## Phosphorylation sites in end-of-night leaves of Arabidopsis thaliana pck2 knockdown versus wild type

Plastid casein kinase 2 (pCK2) is a serine/threonine kinase in the chloroplast that prefers sites flanked by acidic residues, and it is thought to phosphorylate many chloroplast proteins. Leaves were taken from wild-type plants and from a line with reduced pCK2 expression, grown on agar under short days. They were harvested at the end of the night, so light-driven kinase activity was minimal. Phosphopeptides were enriched and measured label-free, with inclusion lists aimed at candidate pCK2 sites.

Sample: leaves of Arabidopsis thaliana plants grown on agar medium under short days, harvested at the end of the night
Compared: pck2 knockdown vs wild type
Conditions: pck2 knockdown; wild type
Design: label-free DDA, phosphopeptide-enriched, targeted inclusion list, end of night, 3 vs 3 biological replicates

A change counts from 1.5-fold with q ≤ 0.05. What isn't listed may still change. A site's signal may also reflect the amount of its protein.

Of 325 phosphorylation sites compared, 4 were higher and 6 lower in “pck2 knockdown” than in “wild type”.

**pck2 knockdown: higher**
RS41 S349 Serine/arginine-rich splicing factor RS41 [P92966]	12-fold, 3/3 agree
At4g08310 S266 DNA ligase [AT4G08310]	4.8-fold, 3/3 agree

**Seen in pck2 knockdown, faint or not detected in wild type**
CCC1 S111 Cation-chloride cotransporter 1 [Q2UVJ5]	3/3 replicates
GRF9 S239 14-3-3-like protein GF14 mu [Q96299]	3/3 replicates

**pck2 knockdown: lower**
DRMH1 T50 Dormancy-associated protein homolog 1 [P93017]	4.7-fold, 3/3 agree
CAC3 S741 Acetyl-coenzyme A carboxylase carboxyl transferase subunit alpha, chloroplastic [Q9LD43]	4.2-fold, 3/3 agree
At5g52960 S71 tRNA dimethylallyltransferase [AT5G52960]	3.3-fold, 3/3 agree
RNJ S805 Ribonuclease J [Q84W56]	2.5-fold, 3/3 agree

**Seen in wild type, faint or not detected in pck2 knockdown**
RPL4 T276 Large ribosomal subunit protein uL4c [O50061]	3/3 replicates
FLN2 S131 Fructokinase-like 2, chloroplastic [F4I0K2]	3/3 replicates

Several sites with lower phosphorylation in the knockdown lie on chloroplast proteins: the alpha carboxyltransferase subunit of plastid acetyl-CoA carboxylase, ribonuclease J, fructokinase-like 2 and the plastid ribosomal protein uL4c. This fits loss of a plastid kinase active in darkness. Site intensities were not corrected for the amount of each protein, and the line is a knockdown rather than a null, so some remaining pCK2 activity is expected.